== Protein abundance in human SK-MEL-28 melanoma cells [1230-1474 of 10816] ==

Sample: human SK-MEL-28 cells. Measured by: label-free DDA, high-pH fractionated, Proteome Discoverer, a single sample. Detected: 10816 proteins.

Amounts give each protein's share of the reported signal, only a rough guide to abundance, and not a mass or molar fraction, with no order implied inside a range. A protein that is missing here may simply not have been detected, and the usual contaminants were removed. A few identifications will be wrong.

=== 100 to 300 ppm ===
{"symbol": "AAK1", "accession": "Q2M2I8", "protein name": "AP2-associated protein kinase 1"}
{"symbol": "ABCF3", "accession": "Q9NUQ8", "protein name": "ATP-binding cassette sub-family F member 3"}
{"symbol": "ABHD14B", "accession": "Q96IU4", "protein name": "Putative protein-lysine deacylase ABHD14B"}
{"symbol": "ACACA", "accession": "Q13085", "protein name": "Acetyl-CoA carboxylase 1"}
{"symbol": "ACAP2", "accession": "Q15057", "protein name": "Arf-GAP with coiled-coil, ANK repeat and PH domain-containing protein 2"}
{"symbol": "ACP1", "accession": "P24666", "protein name": "Low molecular weight phosphotyrosine protein phosphatase"}
{"symbol": "ACSL4", "accession": "O60488", "protein name": "Long-chain-fatty-acid--CoA ligase 4"}
{"symbol": "AFDN", "accession": "P55196", "protein name": "Afadin"}
{"symbol": "AHCYL1", "accession": "O43865", "protein name": "S-adenosylhomocysteine hydrolase-like protein 1"}
{"symbol": "AK4", "accession": "P27144", "protein name": "Adenylate kinase 4, mitochondrial"}
{"symbol": "ANKRD44", "accession": "Q8N8A2", "protein name": "Serine/threonine-protein phosphatase 6 regulatory ankyrin repeat subunit B"}
{"symbol": "ANXA3", "accession": "P12429", "protein name": "Annexin A3"}
{"symbol": "AP2A2", "accession": "O94973", "protein name": "AP-2 complex subunit alpha-2"}
{"symbol": "APOL2", "accession": "Q9BQE5", "protein name": "Apolipoprotein L2"}
{"symbol": "APRT", "accession": "P07741", "protein name": "Adenine phosphoribosyltransferase"}
{"symbol": "ARFGAP1", "accession": "Q8N6T3", "protein name": "ADP-ribosylation factor GTPase-activating protein 1"}
{"symbol": "ARHGAP17", "accession": "Q68EM7", "protein name": "Rho GTPase-activating protein 17"}
{"symbol": "ARMC6", "accession": "Q6NXE6", "protein name": "Armadillo repeat-containing protein 6"}
{"symbol": "ASCC3", "accession": "Q8N3C0", "protein name": "Activating signal cointegrator 1 complex subunit 3"}
{"symbol": "ATAD3B", "accession": "Q5T9A4", "protein name": "ATPase family AAA domain-containing protein 3B"}
{"symbol": "ATM", "accession": "Q13315", "protein name": "Serine-protein kinase ATM"}
{"symbol": "ATP2B4", "accession": "P23634", "protein name": "Plasma membrane calcium-transporting ATPase 4"}
{"symbol": "ATP5F1D", "accession": "P30049", "protein name": "ATP synthase F(1) complex subunit delta, mitochondrial"}
{"symbol": "ATP5MG", "accession": "O75964", "protein name": "ATP synthase F(0) complex subunit g, mitochondrial"}
{"symbol": "BAZ1B", "accession": "Q9UIG0", "protein name": "Tyrosine-protein kinase BAZ1B"}
{"symbol": "BIRC6", "accession": "Q9NR09", "protein name": "Dual E2 ubiquitin-conjugating enzyme/E3 ubiquitin-protein ligase BIRC6"}
{"symbol": "BLVRA", "accession": "P53004", "protein name": "Biliverdin reductase A"}
{"symbol": "CC2D1A", "accession": "Q6P1N0", "protein name": "Coiled-coil and C2 domain-containing protein 1A"}
{"symbol": "CCDC88A", "accession": "Q3V6T2", "protein name": "Girdin"}
{"symbol": "CDK1", "accession": "P06493", "protein name": "Cyclin-dependent kinase 1"}
{"symbol": "CEP131", "accession": "Q9UPN4", "protein name": "Centrosomal protein of 131 kDa"}
{"symbol": "CHERP", "accession": "Q8IWX8", "protein name": "Calcium homeostasis endoplasmic reticulum protein"}
{"symbol": "CHTOP", "accession": "Q9Y3Y2", "protein name": "Chromatin target of PRMT1 protein"}
{"symbol": "CIAPIN1", "accession": "Q6FI81", "protein name": "Anamorsin"}
{"symbol": "CLASP1", "accession": "Q7Z460", "protein name": "CLIP-associating protein 1"}
{"symbol": "CLPB", "accession": "Q9H078", "protein name": "Mitochondrial disaggregase"}
{"symbol": "CLPP", "accession": "Q16740", "protein name": "ATP-dependent Clp protease proteolytic subunit, mitochondrial"}
{"symbol": "CLTA", "accession": "P09496", "protein name": "Clathrin light chain A"}
{"symbol": "COPE", "accession": "O14579", "protein name": "Coatomer subunit epsilon"}
{"symbol": "COPS3", "accession": "Q9UNS2", "protein name": "COP9 signalosome complex subunit 3"}
{"symbol": "COPZ1", "accession": "P61923", "protein name": "Coatomer subunit zeta-1"}
{"symbol": "COX6C", "accession": "P09669", "protein name": "Cytochrome c oxidase subunit 6C"}
{"symbol": "CSNK2B", "accession": "P67870", "protein name": "Casein kinase II subunit beta"}
{"symbol": "CTNNB1", "accession": "P35222", "protein name": "Catenin beta-1"}
{"symbol": "CTSA", "accession": "P10619", "protein name": "Lysosomal protective protein"}
{"symbol": "CUL3", "accession": "Q13618", "protein name": "Cullin-3"}
{"symbol": "CYFIP1", "accession": "Q7L576", "protein name": "Cytoplasmic FMR1-interacting protein 1"}
{"symbol": "DAZAP1", "accession": "Q96EP5", "protein name": "DAZ-associated protein 1"}
{"symbol": "DBN1", "accession": "Q16643", "protein name": "Drebrin"}
{"symbol": "DCT", "accession": "P40126", "protein name": "L-dopachrome tautomerase"}
{"symbol": "DDI2", "accession": "Q5TDH0", "protein name": "Protein DDI1 homolog 2"}
{"symbol": "DDX39A", "accession": "O00148", "protein name": "ATP-dependent RNA helicase DDX39A"}
{"symbol": "DDX6", "accession": "P26196", "protein name": "Probable ATP-dependent RNA helicase DDX6"}
{"symbol": "DLAT", "accession": "P10515", "protein name": "Dihydrolipoyllysine-residue acetyltransferase component of pyruvate dehydrogenase complex, mitochondrial"}
{"symbol": "DNAJA2", "accession": "O60884", "protein name": "DnaJ homolog subfamily A member 2"}
{"symbol": "DNPEP", "accession": "Q9ULA0", "protein name": "Aspartyl aminopeptidase"}
{"symbol": "DUS1L", "accession": "Q6P1R4", "protein name": "tRNA-dihydrouridine(16/17) synthase [NAD(P)(+)]-like"}
{"symbol": "EDC4", "accession": "Q6P2E9", "protein name": "Enhancer of mRNA-decapping protein 4"}
{"symbol": "EIF2B4", "accession": "Q9UI10", "protein name": "Translation initiation factor eIF2B subunit delta"}
{"symbol": "EIF3K", "accession": "Q9UBQ5", "protein name": "Eukaryotic translation initiation factor 3 subunit K"}
{"symbol": "EIF4E", "accession": "P06730", "protein name": "Eukaryotic translation initiation factor 4E"}
{"symbol": "EIF4H", "accession": "Q15056", "protein name": "Eukaryotic translation initiation factor 4H"}
{"symbol": "EIF6", "accession": "P56537", "protein name": "Eukaryotic translation initiation factor 6"}
{"symbol": "EML2", "accession": "O95834", "protein name": "Echinoderm microtubule-associated protein-like 2"}
{"symbol": "EPS15L1", "accession": "Q9UBC2", "protein name": "Epidermal growth factor receptor substrate 15-like 1"}
{"symbol": "ERC1", "accession": "Q8IUD2", "protein name": "ELKS/Rab6-interacting/CAST family member 1"}
{"symbol": "ESD", "accession": "P10768", "protein name": "S-formylglutathione hydrolase"}
{"symbol": "FAF2", "accession": "Q96CS3", "protein name": "FAS-associated factor 2"}
{"symbol": "FAM162A", "accession": "Q96A26", "protein name": "Protein FAM162A"}
{"symbol": "FAM3C", "accession": "Q92520", "protein name": "Protein FAM3C"}
{"symbol": "FAM98A", "accession": "Q8NCA5", "protein name": "Protein FAM98A"}
{"symbol": "FANCI", "accession": "Q9NVI1", "protein name": "Fanconi anemia group I protein"}
{"symbol": "FKBP8", "accession": "Q14318", "protein name": "Peptidyl-prolyl cis-trans isomerase FKBP8"}
{"symbol": "FUBP3", "accession": "Q96I24", "protein name": "Far upstream element-binding protein 3"}
{"symbol": "GCC2", "accession": "Q8IWJ2", "protein name": "GRIP and coiled-coil domain-containing protein 2"}
{"symbol": "GNAS", "accession": "Q5JWF2", "protein name": "Guanine nucleotide-binding protein G(s) subunit alpha isoforms XLas"}
{"symbol": "GNL2", "accession": "Q13823", "protein name": "Nucleolar GTP-binding protein 2"}
{"symbol": "GNL3", "accession": "Q9BVP2", "protein name": "Guanine nucleotide-binding protein-like 3"}
{"symbol": "GRPEL1", "accession": "Q9HAV7", "protein name": "GrpE protein homolog 1, mitochondrial"}
{"symbol": "GRSF1", "accession": "Q12849", "protein name": "G-rich sequence factor 1"}
{"symbol": "GTF2F1", "accession": "P35269", "protein name": "General transcription factor IIF subunit 1"}
{"symbol": "GTF2F2", "accession": "P13984", "protein name": "General transcription factor IIF subunit 2"}
{"symbol": "GTF3C5", "accession": "Q9Y5Q8", "protein name": "General transcription factor 3C polypeptide 5"}
{"symbol": "HADH", "accession": "Q16836", "protein name": "Hydroxyacyl-coenzyme A dehydrogenase, mitochondrial"}
{"symbol": "HGS", "accession": "O14964", "protein name": "Hepatocyte growth factor-regulated tyrosine kinase substrate"}
{"symbol": "HIBADH", "accession": "P31937", "protein name": "3-hydroxyisobutyrate dehydrogenase, mitochondrial"}
{"symbol": "HIBCH", "accession": "Q6NVY1", "protein name": "3-hydroxyisobutyryl-CoA hydrolase, mitochondrial"}
{"symbol": "HLTF", "accession": "Q14527", "protein name": "Helicase-like transcription factor"}
{"symbol": "HPRT1", "accession": "P00492", "protein name": "Hypoxanthine-guanine phosphoribosyltransferase"}
{"symbol": "IGBP1", "accession": "P78318", "protein name": "Immunoglobulin-binding protein 1"}
{"symbol": "INTS13", "accession": "Q9NVM9", "protein name": "Integrator complex subunit 13"}
{"symbol": "IPO4", "accession": "Q8TEX9", "protein name": "Importin-4"}
{"symbol": "IRGQ", "accession": "Q8WZA9", "protein name": "Immunity-related GTPase family Q protein"}
{"symbol": "KANK1", "accession": "Q14678", "protein name": "KN motif and ankyrin repeat domain-containing protein 1"}
{"symbol": "KDM3B", "accession": "Q7LBC6", "protein name": "Lysine-specific demethylase 3B"}
{"symbol": "KLC1", "accession": "Q07866", "protein name": "Kinesin light chain 1"}
{"symbol": "KPNA4", "accession": "O00629", "protein name": "Importin subunit alpha-3"}
{"symbol": "KRR1", "accession": "Q13601", "protein name": "KRR1 small subunit processome component homolog"}
{"symbol": "KRT8", "accession": "P05787", "protein name": "Keratin, type II cytoskeletal 8"}
{"symbol": "LIMD1", "accession": "Q9UGP4", "protein name": "LIM domain-containing protein 1"}
{"symbol": "LMO7", "accession": "Q8WWI1", "protein name": "LIM domain only protein 7"}
{"symbol": "LXN", "accession": "Q9BS40", "protein name": "Latexin"}
{"symbol": "MAD1L1", "accession": "Q9Y6D9", "protein name": "Mitotic spindle assembly checkpoint protein MAD1"}
{"symbol": "MBOAT7", "accession": "Q96N66", "protein name": "Membrane-bound acylglycerophosphatidylinositol O-acyltransferase MBOAT7"}
{"symbol": "MED12", "accession": "Q93074", "protein name": "Mediator of RNA polymerase II transcription subunit 12"}
{"symbol": "METAP2", "accession": "P50579", "protein name": "Methionine aminopeptidase 2"}
{"symbol": "MICAL3", "accession": "Q7RTP6", "protein name": "[F-actin]-monooxygenase MICAL3"}
{"symbol": "MLEC", "accession": "Q14165", "protein name": "Malectin"}
{"symbol": "MME", "accession": "P08473", "protein name": "Neprilysin"}
{"symbol": "MMP14", "accession": "P50281", "protein name": "Matrix metalloproteinase-14"}
{"symbol": "MPHOSPH10", "accession": "O00566", "protein name": "U3 small nucleolar ribonucleoprotein protein MPP10"}
{"symbol": "MRPL17", "accession": "Q9NRX2", "protein name": "Large ribosomal subunit protein bL17m"}
{"symbol": "MRPS26", "accession": "Q9BYN8", "protein name": "Small ribosomal subunit protein mS26"}
{"symbol": "MTHFD2", "accession": "P13995", "protein name": "Bifunctional methylenetetrahydrofolate dehydrogenase/cyclohydrolase, mitochondrial"}
{"symbol": "MTOR", "accession": "P42345", "protein name": "Serine/threonine-protein kinase mTOR"}
{"symbol": "MTPN", "accession": "P58546", "protein name": "Myotrophin"}
{"symbol": "MTX1", "accession": "Q13505", "protein name": "Metaxin-1"}
{"symbol": "MYO1D", "accession": "O94832", "protein name": "Unconventional myosin-Id"}
{"symbol": "NCAPH", "accession": "Q15003", "protein name": "Condensin complex subunit 2"}
{"symbol": "NCOR2", "accession": "Q9Y618", "protein name": "Nuclear receptor corepressor 2"}
{"symbol": "NDUFB10", "accession": "O96000", "protein name": "NADH dehydrogenase [ubiquinone] 1 beta subcomplex subunit 10"}
{"symbol": "NDUFS8", "accession": "O00217", "protein name": "NADH dehydrogenase [ubiquinone] iron-sulfur protein 8, mitochondrial"}
{"symbol": "NFS1", "accession": "Q9Y697", "protein name": "Cysteine desulfurase"}
{"symbol": "NMD3", "accession": "Q96D46", "protein name": "60S ribosomal export protein NMD3"}
{"symbol": "NOL6", "accession": "Q9H6R4", "protein name": "Nucleolar protein 6"}
{"symbol": "NPC2", "accession": "P61916", "protein name": "NPC intracellular cholesterol transporter 2"}
{"symbol": "NUDT5", "accession": "Q9UKK9", "protein name": "ADP-sugar pyrophosphatase"}
{"symbol": "NUP133", "accession": "Q8WUM0", "protein name": "Nuclear pore complex protein Nup133"}
{"symbol": "NUP188", "accession": "Q5SRE5", "protein name": "Nucleoporin NUP188"}
{"symbol": "OCIAD1", "accession": "Q9NX40", "protein name": "OCIA domain-containing protein 1"}
{"symbol": "OGDH", "accession": "Q02218", "protein name": "2-oxoglutarate dehydrogenase complex component E1"}
{"symbol": "OXSR1", "accession": "O95747", "protein name": "Serine/threonine-protein kinase OSR1"}
{"symbol": "PAPSS1", "accession": "O43252", "protein name": "Bifunctional 3'-phosphoadenosine 5'-phosphosulfate synthase 1"}
{"symbol": "PBXIP1", "accession": "Q96AQ6", "protein name": "Pre-B-cell leukemia transcription factor-interacting protein 1"}
{"symbol": "PCM1", "accession": "Q15154", "protein name": "Pericentriolar material 1 protein"}
{"symbol": "PCYOX1", "accession": "Q9UHG3", "protein name": "Prenylcysteine oxidase 1"}
{"symbol": "PDAP1", "accession": "Q13442", "protein name": "28 kDa heat- and acid-stable phosphoprotein"}
{"symbol": "PDCD6", "accession": "O75340", "protein name": "Programmed cell death protein 6"}
{"symbol": "PDLIM7", "accession": "Q9NR12", "protein name": "PDZ and LIM domain protein 7"}
{"symbol": "PDS5A", "accession": "Q29RF7", "protein name": "Sister chromatid cohesion protein PDS5 homolog A"}
{"symbol": "PDS5B", "accession": "Q9NTI5", "protein name": "Sister chromatid cohesion protein PDS5 homolog B"}
{"symbol": "PEA15", "accession": "Q15121", "protein name": "Astrocytic phosphoprotein PEA-15"}
{"symbol": "PELP1", "accession": "Q8IZL8", "protein name": "Proline-, glutamic acid- and leucine-rich protein 1"}
{"symbol": "PFDN5", "accession": "Q99471", "protein name": "Prefoldin subunit 5"}
{"symbol": "PFN2", "accession": "P35080", "protein name": "Profilin-2"}
{"symbol": "PGM3", "accession": "O95394", "protein name": "Phosphoacetylglucosamine mutase"}
{"symbol": "PGP", "accession": "A6NDG6", "protein name": "Glycerol-3-phosphate phosphatase"}
{"symbol": "PLAA", "accession": "Q9Y263", "protein name": "Phospholipase A-2-activating protein"}
{"symbol": "POFUT1", "accession": "Q9H488", "protein name": "GDP-fucose protein O-fucosyltransferase 1"}
{"symbol": "PPP1R12A", "accession": "O14974", "protein name": "Protein phosphatase 1 regulatory subunit 12A"}
{"symbol": "PPP5C", "accession": "P53041", "protein name": "Serine/threonine-protein phosphatase 5"}
{"symbol": "PRPF3", "accession": "O43395", "protein name": "U4/U6 small nuclear ribonucleoprotein Prp3"}
{"symbol": "PRPF40A", "accession": "O75400", "protein name": "Pre-mRNA-processing factor 40 homolog A"}
{"symbol": "PRPS1", "accession": "P60891", "protein name": "Ribose-phosphate pyrophosphokinase 1"}
{"symbol": "PSMB4", "accession": "P28070", "protein name": "Proteasome subunit beta type-4"}
{"symbol": "PSPC1", "accession": "Q8WXF1", "protein name": "Paraspeckle component 1"}
{"symbol": "PTGFRN", "accession": "Q9P2B2", "protein name": "Prostaglandin F2 receptor negative regulator"}
{"symbol": "PTGR1", "accession": "Q14914", "protein name": "Prostaglandin reductase 1"}
{"symbol": "PTPN23", "accession": "Q9H3S7", "protein name": "Tyrosine-protein phosphatase non-receptor type 23"}
{"symbol": "PUM3", "accession": "Q15397", "protein name": "Pumilio homolog 3"}
{"symbol": "PYCR2", "accession": "Q96C36", "protein name": "Pyrroline-5-carboxylate reductase 2"}
{"symbol": "RAB2A", "accession": "P61019", "protein name": "Ras-related protein Rab-2A"}
{"symbol": "RAI14", "accession": "Q9P0K7", "protein name": "Ankycorbin"}
{"symbol": "RALB", "accession": "P11234", "protein name": "Ras-related protein Ral-B"}
{"symbol": "RAP1GDS1", "accession": "P52306", "protein name": "Rap1 GTPase-GDP dissociation stimulator 1"}
{"symbol": "RBM12", "accession": "Q9NTZ6", "protein name": "RNA-binding protein 12"}
{"symbol": "RBM25", "accession": "P49756", "protein name": "RNA-binding protein 25"}
{"symbol": "RDH14", "accession": "Q9HBH5", "protein name": "Retinol dehydrogenase 14"}
{"symbol": "RGS10", "accession": "O43665", "protein name": "Regulator of G-protein signaling 10"}
{"symbol": "RHOG", "accession": "P84095", "protein name": "Rho-related GTP-binding protein RhoG"}
{"symbol": "RNF20", "accession": "Q5VTR2", "protein name": "E3 ubiquitin-protein ligase BRE1A"}
{"symbol": "RPRD1B", "accession": "Q9NQG5", "protein name": "Regulation of nuclear pre-mRNA domain-containing protein 1B"}
{"symbol": "RRP1", "accession": "P56182", "protein name": "Ribosomal RNA processing protein 1 homolog A"}
{"symbol": "RRS1", "accession": "Q15050", "protein name": "Ribosome biogenesis regulatory protein homolog"}
{"symbol": "S100A13", "accession": "Q99584", "protein name": "Protein S100-A13"}
{"symbol": "SACM1L", "accession": "Q9NTJ5", "protein name": "Phosphatidylinositol-3-phosphatase SAC1"}
{"symbol": "SAFB2", "accession": "Q14151", "protein name": "Scaffold attachment factor B2"}
{"symbol": "SASH1", "accession": "O94885", "protein name": "SAM and SH3 domain-containing protein 1"}
{"symbol": "SCARB2", "accession": "Q14108", "protein name": "Lysosome membrane protein 2"}
{"symbol": "SDF4", "accession": "Q9BRK5", "protein name": "45 kDa calcium-binding protein"}
{"symbol": "SEC13", "accession": "P55735", "protein name": "Protein SEC13 homolog"}
{"symbol": "SEC16A", "accession": "O15027", "protein name": "Protein transport protein Sec16A"}
{"symbol": "SEC23B", "accession": "Q15437", "protein name": "Protein transport protein Sec23B"}
{"symbol": "SEC63", "accession": "Q9UGP8", "protein name": "Translocation protein SEC63 homolog"}
{"symbol": "SFXN3", "accession": "Q9BWM7", "protein name": "Sideroflexin-3"}
{"symbol": "SH3GL1", "accession": "Q99961", "protein name": "Endophilin-A2"}
{"symbol": "SH3GLB1", "accession": "Q9Y371", "protein name": "Endophilin-B1"}
{"symbol": "SHTN1", "accession": "A0MZ66", "protein name": "Shootin-1"}
{"symbol": "SKIC3", "accession": "Q6PGP7", "protein name": "Superkiller complex protein 3"}
{"symbol": "SLC12A2", "accession": "P55011", "protein name": "Solute carrier family 12 member 2"}
{"symbol": "SLC35B2", "accession": "Q8TB61", "protein name": "Adenosine 3'-phospho 5'-phosphosulfate transporter 1"}
{"symbol": "SLC4A1AP", "accession": "Q9BWU0", "protein name": "Kanadaptin"}
{"symbol": "SLIRP", "accession": "Q9GZT3", "protein name": "SRA stem-loop-interacting RNA-binding protein, mitochondrial"}
{"symbol": "SMARCA4", "accession": "P51532", "protein name": "SWI/SNF-related matrix-associated actin-dependent regulator of chromatin subfamily A member 4"}
{"symbol": "SMARCA5", "accession": "O60264", "protein name": "SWI/SNF-related matrix-associated actin-dependent regulator of chromatin subfamily A member 5"}
{"symbol": "SMU1", "accession": "Q2TAY7", "protein name": "WD40 repeat-containing protein SMU1"}
{"symbol": "SNRPC", "accession": "P09234", "protein name": "U1 small nuclear ribonucleoprotein C"}
{"symbol": "SNX1", "accession": "Q13596", "protein name": "Sorting nexin-1"}
{"symbol": "SNX8", "accession": "Q9Y5X2", "protein name": "Sorting nexin-8"}
{"symbol": "SOD2", "accession": "P04179", "protein name": "Superoxide dismutase [Mn], mitochondrial"}
{"symbol": "SORT1", "accession": "Q99523", "protein name": "Sortilin"}
{"symbol": "SPR", "accession": "P35270", "protein name": "Sepiapterin reductase"}
{"symbol": "SRPRB", "accession": "Q9Y5M8", "protein name": "Signal recognition particle receptor subunit beta"}
{"symbol": "SRRM1", "accession": "Q8IYB3", "protein name": "Serine/arginine repetitive matrix protein 1"}
{"symbol": "SSBP1", "accession": "Q04837", "protein name": "Single-stranded DNA-binding protein, mitochondrial"}
{"symbol": "STAT3", "accession": "P40763", "protein name": "Signal transducer and activator of transcription 3"}
{"symbol": "STUB1", "accession": "Q9UNE7", "protein name": "E3 ubiquitin-protein ligase CHIP"}
{"symbol": "STXBP2", "accession": "Q15833", "protein name": "Syntaxin-binding protein 2"}
{"symbol": "SUCLG1", "accession": "P53597", "protein name": "Succinate--CoA ligase [ADP/GDP-forming] subunit alpha, mitochondrial"}
{"symbol": "SUGT1", "accession": "Q9Y2Z0", "protein name": "Protein SGT1 homolog"}
{"symbol": "SVIL", "accession": "O95425", "protein name": "Supervillin"}
{"symbol": "SYMPK", "accession": "Q92797", "protein name": "Symplekin"}
{"symbol": "SYTL1", "accession": "Q8IYJ3", "protein name": "Synaptotagmin-like protein 1"}
{"symbol": "TAOK1", "accession": "Q7L7X3", "protein name": "Serine/threonine-protein kinase TAO1"}
{"symbol": "TARDBP", "accession": "Q13148", "protein name": "TAR DNA-binding protein 43"}
{"symbol": "TFAM", "accession": "Q00059", "protein name": "Transcription factor A, mitochondrial"}
{"symbol": "TIPRL", "accession": "O75663", "protein name": "TIP41-like protein"}
{"symbol": "TMED7", "accession": "Q9Y3B3", "protein name": "Transmembrane emp24 domain-containing protein 7"}
{"symbol": "TMOD3", "accession": "Q9NYL9", "protein name": "Tropomodulin-3"}
{"symbol": "TOMM34", "accession": "Q15785", "protein name": "Mitochondrial import receptor subunit TOM34"}
{"symbol": "TRIOBP", "accession": "Q9H2D6", "protein name": "TRIO and F-actin-binding protein"}
{"symbol": "TRMT10C", "accession": "Q7L0Y3", "protein name": "tRNA methyltransferase 10 homolog C"}
{"symbol": "TRMT2A", "accession": "Q8IZ69", "protein name": "tRNA (uracil-5-)-methyltransferase homolog A"}
{"symbol": "TSR1", "accession": "Q2NL82", "protein name": "Pre-rRNA-processing protein TSR1 homolog"}
{"symbol": "TWF1", "accession": "Q12792", "protein name": "Twinfilin-1"}
{"symbol": "TXNL1", "accession": "O43396", "protein name": "Thioredoxin-like protein 1"}
{"symbol": "UBE2K", "accession": "P61086", "protein name": "Ubiquitin-conjugating enzyme E2 K"}
{"symbol": "UBE4B", "accession": "O95155", "protein name": "Ubiquitin conjugation factor E4 B"}
{"symbol": "UFL1", "accession": "O94874", "protein name": "E3 UFM1-protein ligase 1"}
{"symbol": "USP39", "accession": "Q53GS9", "protein name": "Ubiquitin carboxyl-terminal hydrolase 39"}
{"symbol": "UTP15", "accession": "Q8TED0", "protein name": "U3 small nucleolar RNA-associated protein 15 homolog"}
{"symbol": "UTP20", "accession": "O75691", "protein name": "Small subunit processome component 20 homolog"}
{"symbol": "VASP", "accession": "P50552", "protein name": "Vasodilator-stimulated phosphoprotein"}
{"symbol": "VPS26A", "accession": "O75436", "protein name": "Vacuolar protein sorting-associated protein 26A"}
{"symbol": "WDR36", "accession": "Q8NI36", "protein name": "WD repeat-containing protein 36"}
{"symbol": "WDR43", "accession": "Q15061", "protein name": "WD repeat-containing protein 43"}
{"symbol": "XPNPEP1", "accession": "Q9NQW7", "protein name": "Xaa-Pro aminopeptidase 1"}
{"symbol": "YKT6", "accession": "O15498", "protein name": "Synaptobrevin homolog YKT6"}
{"symbol": "YLPM1", "accession": "P49750", "protein name": "YLP motif-containing protein 1"}
{"symbol": "ZC3H11A", "accession": "O75152", "protein name": "Zinc finger CCCH domain-containing protein 11A"}
{"symbol": "ZFYVE16", "accession": "Q7Z3T8", "protein name": "Zinc finger FYVE domain-containing protein 16"}
{"symbol": "ZMPSTE24", "accession": "O75844", "protein name": "CAAX prenyl protease 1 homolog"}
{"symbol": "ZNF598", "accession": "Q86UK7", "protein name": "E3 ubiquitin-protein ligase ZNF598"}
{"symbol": "ZNF638", "accession": "Q14966", "protein name": "Zinc finger protein 638"}
{"symbol": "ZRANB2", "accession": "O95218", "protein name": "Zinc finger Ran-binding domain-containing protein 2"}